# Proteins in single freshly dissociated cells from mouse trachea [1-281 of 1125]

Single cells were obtained by enzymatic dissociation of the whole trachea of an adult male C57BL/6 mouse and processed fresh, without freezing. Before preparation the cells were stained with Sytox green, which marks cells with a permeable plasma membrane. Single cells were then lysed and digested by nPOP, labelled with TMTpro, and measured by prioritized data acquisition. Intact and membrane-permeable cells are pooled here.

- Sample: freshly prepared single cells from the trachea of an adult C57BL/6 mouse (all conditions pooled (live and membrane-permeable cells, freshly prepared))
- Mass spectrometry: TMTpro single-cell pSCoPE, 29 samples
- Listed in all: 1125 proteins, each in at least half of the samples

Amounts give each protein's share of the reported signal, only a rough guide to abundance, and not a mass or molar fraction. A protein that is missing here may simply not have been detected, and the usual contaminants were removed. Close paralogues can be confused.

| Gene | Description | Share (%) |
| --- | --- | --- |
| H2ac13/H2ac4/Hist1h2an/… | Histone H2A type 1-I | 3.9 |
| Actb/Actg1 | Actin, cytoplasmic 1 | 3.1 |
| Krt19 | Keratin, type I cytoskeletal 19 | 2.8 |
| Cbr2 | Carbonyl reductase [NADPH] 2 | 2.3 |
| Gstm2 | Glutathione S-transferase Mu 2 | 2 |
| Cyp2f2 | Cytochrome P450 2F2 | 1.8 |
| Krt8 | Keratin, type II cytoskeletal 8 | 1.6 |
| Vim | Vimentin | 1.5 |
| Gsta4 | Glutathione S-transferase A4 | 1.5 |
| Gsto1 | Glutathione S-transferase omega-1 | 1.1 |
| Anxa2 | Annexin A2 | 1.1 |
| Aldh1a1 | Aldehyde dehydrogenase 1A1 | 1.1 |
| Lmna | Prelamin-A/C | 1 |
| Hist1h2bp/H2bc12/H2bc4/… | Histone H2B type 1-P | 1 |
| H4c1 | Histone H4 | 0.96 |
| Hsp90ab1 | Heat shock protein HSP 90-beta | 0.91 |
| Ywhae | 14-3-3 protein epsilon | 0.88 |
| Tagln2 | Transgelin-2 | 0.88 |
| Krt7 | Keratin, type II cytoskeletal 7 | 0.88 |
| Plec | Plectin | 0.86 |
| Slc25a5 | ADP/ATP translocase 2 | 0.84 |
| Prdx6 | Peroxiredoxin-6 | 0.79 |
| Anxa1 | Annexin A1 | 0.79 |
| Anxa5 | Annexin A5 | 0.79 |
| H1-4 | Histone H1.4 | 0.78 |
| Ces1d | Carboxylesterase 1D | 0.78 |
| Col6a1 | Collagen alpha-1(VI) chain | 0.78 |
| Selenbp1/Selenbp2 | Methanethiol oxidase | 0.74 |
| Gsta3 | Glutathione S-transferase A3 | 0.64 |
| Gstm1 | Glutathione S-transferase Mu 1 | 0.64 |
| Sptan1 | Spectrin alpha chain, non-erythrocytic 1 | 0.63 |
| Gsn | Gelsolin | 0.61 |
| Tuba1a/Tuba1b/Tuba1c/… | Tubulin alpha-1A chain | 0.6 |
| Pdia3 | Protein disulfide-isomerase A3 | 0.58 |
| Hsp90b1 | Endoplasmin | 0.57 |
| H3-3a/H3c2/H3c1/… | Histone H3.3 | 0.57 |
| Aqp5 | Aquaporin-5 | 0.57 |
| P4ha1 | Prolyl 4-hydroxylase subunit alpha-1 | 0.56 |
| Atp5f1a | ATP synthase F(1) complex subunit alpha, mitochondrial | 0.53 |
| P4hb | Protein disulfide-isomerase | 0.51 |
| Eef1g | Elongation factor 1-gamma | 0.49 |
| Rpl4 | Large ribosomal subunit protein uL4 | 0.49 |
| Por | NADPH--cytochrome P450 reductase | 0.48 |
| Hspa5 | Endoplasmic reticulum chaperone BiP | 0.48 |
| Hsp90aa1 | Heat shock protein HSP 90-alpha | 0.48 |
| Krt18 | Keratin, type I cytoskeletal 18 | 0.44 |
| Ywhaz | 14-3-3 protein zeta/delta | 0.44 |
| Ppia | Peptidyl-prolyl cis-trans isomerase A | 0.44 |
| Hspa8 | Heat shock cognate 71 kDa protein | 0.42 |
| Tppp3 | Tubulin polymerization-promoting protein family member 3 | 0.42 |
| Aldh3a1 | Aldehyde dehydrogenase, dimeric NADP-preferring | 0.41 |
| Prdx1 | Peroxiredoxin-1 | 0.41 |
| Hba | Hemoglobin subunit alpha | 0.41 |
| Myh14 | Myosin-14 | 0.39 |
| Adh7 | All-trans-retinol dehydrogenase [NAD(+)] ADH7 | 0.39 |
| Eef1a1/Eef1a2 | Elongation factor 1-alpha 1 | 0.38 |
| Sptbn1 | Spectrin beta chain, non-erythrocytic 1 | 0.37 |
| Ltf | Lactotransferrin | 0.37 |
| Lgals3 | Galectin-3 | 0.36 |
| Ptma | Prothymosin alpha | 0.36 |
| Eno1 | Alpha-enolase | 0.36 |
| Mdh2 | Malate dehydrogenase, mitochondrial | 0.35 |
| Tln1 | Talin-1 | 0.34 |
| Calr | Calreticulin | 0.34 |
| Atp5f1b | ATP synthase F(1) complex catalytic subunit beta, mitochondrial | 0.34 |
| Cyp2a5/Cyp2a4 | Cytochrome P450 2A5 | 0.33 |
| Fmo3 | Flavin-containing monooxygenase 3 | 0.33 |
| Tgm2 | Protein-glutamine gamma-glutamyltransferase 2 | 0.33 |
| Flnb | Filamin-B | 0.32 |
| Atp5f1d | ATP synthase F(1) complex subunit delta, mitochondrial | 0.31 |
| Gapdh | Glyceraldehyde-3-phosphate dehydrogenase | 0.3 |
| Hmgb1 | High mobility group protein B1 | 0.3 |
| Ldha | L-lactate dehydrogenase A chain | 0.29 |
| S100a14 | Protein S100-A14 | 0.29 |
| Tst | Thiosulfate sulfurtransferase | 0.29 |
| Hnrnpa2b1 | Heterogeneous nuclear ribonucleoproteins A2/B1 | 0.29 |
| Myl12b | Myosin regulatory light chain 12B | 0.29 |
| Tkt | Transketolase | 0.29 |
| Myh9 | Myosin-9 | 0.28 |
| Hnrnpa0 | Heterogeneous nuclear ribonucleoprotein A0 | 0.27 |
| Hk1 | Hexokinase-1 | 0.27 |
| Anxa6 | Annexin A6 | 0.27 |
| Aldh2 | Aldehyde dehydrogenase, mitochondrial | 0.27 |
| Aco2 | Aconitate hydratase, mitochondrial | 0.26 |
| Ppl | Periplakin | 0.26 |
| Cycs | Cytochrome c, somatic | 0.26 |
| Pc | Pyruvate carboxylase, mitochondrial | 0.26 |
| Actn4 | Alpha-actinin-4 | 0.25 |
| Akr1a1 | Aldo-keto reductase family 1 member A1 | 0.25 |
| Acsf2 | Medium-chain acyl-CoA ligase ACSF2, mitochondrial | 0.24 |
| Hbb-b1/Hbb-b2 | Hemoglobin subunit beta-1 | 0.24 |
| Cyb5a | Cytochrome b5 | 0.24 |
| Pkm | Pyruvate kinase PKM | 0.24 |
| Atp1a1 | Sodium/potassium-transporting ATPase subunit alpha-1 | 0.24 |
| Cltc | Clathrin heavy chain 1 | 0.23 |
| Ppib | Peptidyl-prolyl cis-trans isomerase B | 0.23 |
| Hnrnpk | Heterogeneous nuclear ribonucleoprotein K | 0.23 |
| Pfn1 | Profilin-1 | 0.23 |
| Macroh2a1 | Core histone macro-H2A.1 | 0.22 |
| Flna | Filamin-A | 0.22 |
| Prdx3 | Thioredoxin-dependent peroxide reductase, mitochondrial | 0.21 |
| Msn | Moesin | 0.21 |
| Vars1 | Valine--tRNA ligase | 0.21 |
| Rps5 | Small ribosomal subunit protein uS7 | 0.21 |
| Idh1 | Isocitrate dehydrogenase [NADP] cytoplasmic | 0.21 |
| Dstn | Destrin | 0.21 |
| Agr2 | Anterior gradient protein 2 homolog | 0.2 |
| Idh2 | Isocitrate dehydrogenase [NADP], mitochondrial | 0.2 |
| Lmnb1 | Lamin-B1 | 0.2 |
| Calu | Calumenin | 0.19 |
| Rab11a/Rab11b | Ras-related protein Rab-11A | 0.19 |
| Vdac2 | Non-selective voltage-gated ion channel VDAC2 | 0.19 |
| Nme2 | Nucleoside diphosphate kinase B | 0.19 |
| Pdia4 | Protein disulfide-isomerase A4 | 0.18 |
| Rps4x | Small ribosomal subunit protein eS4 | 0.18 |
| Cfl1 | Cofilin-1 | 0.18 |
| Tubb4b/Tubb4a | Tubulin beta-4B chain | 0.18 |
| Myof | Myoferlin | 0.18 |
| Prdx4 | Peroxiredoxin-4 | 0.18 |
| Hspd1 | 60 kDa heat shock protein, mitochondrial | 0.18 |
| Ddx5 | Probable ATP-dependent RNA helicase DDX5 | 0.18 |
| Slc25a3 | Solute carrier family 25 member 3 | 0.17 |
| Ces1f | Carboxylesterase 1F | 0.17 |
| Acan | Aggrecan core protein | 0.17 |
| Fth1 | Ferritin heavy chain | 0.17 |
| Mdh1 | Malate dehydrogenase, cytoplasmic | 0.17 |
| Etfb | Electron transfer flavoprotein subunit beta | 0.17 |
| S100a10 | Protein S100-A10 | 0.16 |
| Acaa2 | 3-ketoacyl-CoA thiolase, mitochondrial | 0.16 |
| Eef2 | Elongation factor 2 | 0.16 |
| Atp5f1c | ATP synthase F(1) complex subunit gamma, mitochondrial | 0.16 |
| Immt | MICOS complex subunit Mic60 | 0.16 |
| Eci1 | Enoyl-CoA delta isomerase 1, mitochondrial | 0.15 |
| Acadm | Medium-chain specific acyl-CoA dehydrogenase, mitochondrial | 0.15 |
| Calm3/Calm2/Calm1 | Calmodulin-3 | 0.15 |
| Hnrnpm | Heterogeneous nuclear ribonucleoprotein M | 0.15 |
| Rnh1 | Ribonuclease inhibitor | 0.15 |
| Tpm3 | Tropomyosin alpha-3 chain | 0.15 |
| Uqcrc2 | Cytochrome b-c1 complex subunit 2, mitochondrial | 0.15 |
| Ezr | Ezrin | 0.15 |
| Dync1h1 | Cytoplasmic dynein 1 heavy chain 1 | 0.15 |
| Hyou1 | Hypoxia up-regulated protein 1 | 0.14 |
| Inmt | Indolethylamine N-methyltransferase | 0.14 |
| Glud1 | Glutamate dehydrogenase 1, mitochondrial | 0.14 |
| Echs1 | Enoyl-CoA hydratase, mitochondrial | 0.14 |
| Cs | Citrate synthase, mitochondrial | 0.14 |
| Hspa9 | Stress-70 protein, mitochondrial | 0.14 |
| Tpm4 | Tropomyosin alpha-4 chain | 0.14 |
| Capg | Macrophage-capping protein | 0.14 |
| H1-5 | Histone H1.5 | 0.14 |
| Hadha | Trifunctional enzyme subunit alpha, mitochondrial | 0.14 |
| Uba52/Rps27a/Ubb/… | Ubiquitin-ribosomal protein eL40 fusion protein | 0.14 |
| Taldo1 | Transaldolase | 0.13 |
| Hnrnpu | Heterogeneous nuclear ribonucleoprotein U | 0.13 |
| Pgk1 | Phosphoglycerate kinase 1 | 0.13 |
| Fn1 | Fibronectin | 0.13 |
| Atp1b1 | Sodium/potassium-transporting ATPase subunit beta-1 | 0.13 |
| Arf1/Arf3/Arf2/… | ADP-ribosylation factor 1 | 0.13 |
| Ppa1 | Inorganic pyrophosphatase | 0.13 |
| Arpc2 | Actin-related protein 2/3 complex subunit 2 | 0.13 |
| Rtn4 | Reticulon-4 | 0.13 |
| Pcca | Propionyl-CoA carboxylase alpha chain, mitochondrial | 0.12 |
| Acadl | Long-chain specific acyl-CoA dehydrogenase, mitochondrial | 0.12 |
| Anp32a | Acidic leucine-rich nuclear phosphoprotein 32 family member A | 0.12 |
| Sfxn3 | Sideroflexin-3 | 0.12 |
| Cyb5r3 | NADH-cytochrome b5 reductase 3 | 0.12 |
| Arhgap1 | Rho GTPase-activating protein 1 | 0.12 |
| Pgam1 | Phosphoglycerate mutase 1 | 0.12 |
| Rpl6 | Large ribosomal subunit protein eL6 | 0.12 |
| Acsl1 | Long-chain-fatty-acid--CoA ligase 1 | 0.12 |
| Eif4a1 | Eukaryotic initiation factor 4A-I | 0.12 |
| Oat | Ornithine aminotransferase, mitochondrial | 0.12 |
| Dbnl | Drebrin-like protein | 0.12 |
| Anxa3 | Annexin A3 | 0.12 |
| Acat1 | Acetyl-CoA acetyltransferase, mitochondrial | 0.12 |
| Sult1d1 | Sulfotransferase 1 family member D1 | 0.12 |
| Ncl | Nucleolin | 0.12 |
| Aldoa | Fructose-bisphosphate aldolase A | 0.12 |
| Hspa1a/Hspa1b | Heat shock 70 kDa protein 1A | 0.12 |
| Acly | ATP-citrate synthase | 0.12 |
| Aldh4a1 | Delta-1-pyrroline-5-carboxylate dehydrogenase, mitochondrial | 0.12 |
| Sdha | Succinate dehydrogenase [ubiquinone] flavoprotein subunit, mitochondrial | 0.11 |
| Cyp4b1 | Cytochrome P450 4B1 | 0.11 |
| Ndufa4 | Cytochrome c oxidase subunit NDUFA4 | 0.11 |
| Alb | Albumin | 0.11 |
| Sod2 | Superoxide dismutase [Mn], mitochondrial | 0.11 |
| Got2 | Aspartate aminotransferase, mitochondrial | 0.11 |
| Cotl1 | Coactosin-like protein | 0.11 |
| Cox4i1 | Cytochrome c oxidase subunit 4 isoform 1, mitochondrial | 0.11 |
| Mccc2 | Methylcrotonoyl-CoA carboxylase beta chain, mitochondrial | 0.11 |
| Canx | Calnexin | 0.11 |
| Rplp2 | Large ribosomal subunit protein P2 | 0.1 |
| Serpinh1 | Serpin H1 | 0.1 |
| Ndrg1 | Protein NDRG1 | 0.1 |
| Hadhb | Trifunctional enzyme subunit beta, mitochondrial | 0.1 |
| Rps3 | Small ribosomal subunit protein uS3 | 0.1 |
| Srsf1 | Serine/arginine-rich splicing factor 1 | 0.1 |
| Suclg1 | Succinate--CoA ligase [ADP/GDP-forming] subunit alpha, mitochondrial | 0.1 |
| Ndufa8 | NADH dehydrogenase [ubiquinone] 1 alpha subcomplex subunit 8 | 0.1 |
| Cdh1 | Cadherin-1 | 0.1 |
| Vcp | Transitional endoplasmic reticulum ATPase | 0.1 |
| Vcl | Vinculin | 0.1 |
| Tufm | Elongation factor Tu, mitochondrial | 0.1 |
| Snd1 | Staphylococcal nuclease domain-containing protein 1 | 0.1 |
| Adh1 | Alcohol dehydrogenase 1 | 0.1 |
| Ran | GTP-binding nuclear protein Ran | 0.1 |
| Cat | Catalase | 0.099 |
| Dsp | Desmoplakin | 0.095 |
| Ephx1 | Epoxide hydrolase 1 | 0.095 |
| Cyp2b10 | Cytochrome P450 2B10 | 0.095 |
| Aldh6a1 | Methylmalonate-semialdehyde/malonate-semialdehyde dehydrogenase [acylating], mitochondrial | 0.094 |
| Iqgap1 | Ras GTPase-activating-like protein IQGAP1 | 0.093 |
| Myl6 | Myosin light polypeptide 6 | 0.093 |
| Alyref/Alyref2 | THO complex subunit 4 | 0.092 |
| Nucb1 | Nucleobindin-1 | 0.092 |
| Atp5pd | ATP synthase peripheral stalk subunit d, mitochondrial | 0.092 |
| Rps6 | Small ribosomal subunit protein eS6 | 0.091 |
| Tra2b | Transformer-2 protein homolog beta | 0.091 |
| Ckmt1 | Creatine kinase U-type, mitochondrial | 0.09 |
| Pdia6 | Protein disulfide-isomerase A6 | 0.09 |
| Basp1 | Brain acid soluble protein 1 | 0.089 |
| Prdx5 | Peroxiredoxin-5, mitochondrial | 0.089 |
| Pygb | Glycogen phosphorylase, brain form | 0.089 |
| Cryl1 | Lambda-crystallin homolog | 0.088 |
| Etfa | Electron transfer flavoprotein subunit alpha, mitochondrial | 0.088 |
| Rdx | Radixin | 0.088 |
| Cavin1 | Caveolae-associated protein 1 | 0.087 |
| Mgp | Matrix Gla protein | 0.086 |
| Cnpy2 | Protein canopy homolog 2 | 0.086 |
| Atp6v1a | V-type proton ATPase catalytic subunit A | 0.085 |
| Pabpc1 | Polyadenylate-binding protein 1 | 0.085 |
| Lmnb2 | Lamin-B2 | 0.084 |
| Pdhb | Pyruvate dehydrogenase E1 component subunit beta, mitochondrial | 0.084 |
| Rps7 | Small ribosomal subunit protein eS7 | 0.084 |
| Gpi | Glucose-6-phosphate isomerase | 0.084 |
| Lcp1 | Plastin-2 | 0.083 |
| Sod1 | Superoxide dismutase [Cu-Zn] | 0.083 |
| Uqcrb | Cytochrome b-c1 complex subunit 7 | 0.083 |
| Nampt | Nicotinamide phosphoribosyltransferase | 0.082 |
| Hspe1 | 10 kDa heat shock protein, mitochondrial | 0.082 |
| Hsd17b10 | 3-hydroxyacyl-CoA dehydrogenase type-2 | 0.082 |
| Ehd2 | EH domain-containing protein 2 | 0.081 |
| Cox5b | Cytochrome c oxidase subunit 5B, mitochondrial | 0.081 |
| Pgrmc1 | Membrane-associated progesterone receptor component 1 | 0.08 |
| Ctsd | Cathepsin D | 0.08 |
| Spr | Sepiapterin reductase | 0.08 |
| Srsf5 | Serine/arginine-rich splicing factor 5 | 0.08 |
| Atp1b3 | Sodium/potassium-transporting ATPase subunit beta-3 | 0.08 |
| Cand1 | Cullin-associated NEDD8-dissociated protein 1 | 0.079 |
| H1-0 | Histone H1.0 | 0.079 |
| Blvrb | Flavin reductase (NADPH) | 0.078 |
| Ogdh | 2-oxoglutarate dehydrogenase complex component E1 | 0.078 |
| Rplp0 | Large ribosomal subunit protein uL10 | 0.078 |
| H1-3/H1-2 | Histone H1.3 | 0.078 |
| Akr1b1 | Aldo-keto reductase family 1 member B1 | 0.078 |
| Numa1 | Nuclear mitotic apparatus protein 1 | 0.078 |
| Gdi2 | Rab GDP dissociation inhibitor beta | 0.078 |
| Rpn2 | Dolichyl-diphosphooligosaccharide--protein glycosyltransferase subunit 2 | 0.078 |
| Set | Protein SET | 0.077 |
| Hnrnph1 | Heterogeneous nuclear ribonucleoprotein H | 0.077 |
| Rps2 | Small ribosomal subunit protein uS5 | 0.077 |
| Atp5pb | ATP synthase peripheral stalk subunit b, mitochondrial | 0.076 |
| Ddx39b | Spliceosome RNA helicase Ddx39b | 0.076 |
| Dlst | Dihydrolipoyllysine-residue succinyltransferase component of 2-oxoglutarate dehydrogenase complex, mitochondrial | 0.076 |
| St13 | Hsc70-interacting protein | 0.076 |
| Hspb1 | Heat shock protein beta-1 | 0.076 |
| Pccb | Propionyl-CoA carboxylase beta chain, mitochondrial | 0.076 |
| F13a1 | Coagulation factor XIII A chain | 0.075 |
| S100a6 | Protein S100-A6 | 0.075 |
| Ctnnd1 | Catenin delta-1 | 0.073 |
| Pa2g4 | Proliferation-associated protein 2G4 | 0.073 |
| Fmo2 | Dimethylaniline monooxygenase [N-oxide-forming] 2 | 0.072 |
| Gatd3 | Glutamine amidotransferase-like class 1 domain-containing protein 3, mitochondrial | 0.072 |
| Ak3 | GTP:AMP phosphotransferase AK3, mitochondrial | 0.072 |
| Gpd2 | Glycerol-3-phosphate dehydrogenase, mitochondrial | 0.071 |
| Skp1 | S-phase kinase-associated protein 1 | 0.071 |
| Uqcrc1 | Cytochrome b-c1 complex subunit 1, mitochondrial | 0.07 |
| Rrbp1 | Ribosome-binding protein 1 | 0.07 |
| Sf3b1 | Splicing factor 3B subunit 1 | 0.07 |
| Anxa4 | Annexin A4 | 0.07 |
| Clic1 | Chloride intracellular channel protein 1 | 0.069 |

Detoxifying enzymes of the airway epithelium are prominent: carbonyl reductase 2, glutathione S-transferase Mu 2, cytochrome P450 2F2 and glutathione S-transferase A4 all rank in the top ten. Aquaporin-5 and aldehyde dehydrogenase 3A1 also appear among the abundant proteins, along with airway keratins 19, 8, 7 and 18. Vimentin and collagen VI come from the fibroblasts and other stromal cells that a whole-trachea dissociation also releases. All cells come from a single mouse, so the replicates are cells, not separate animals.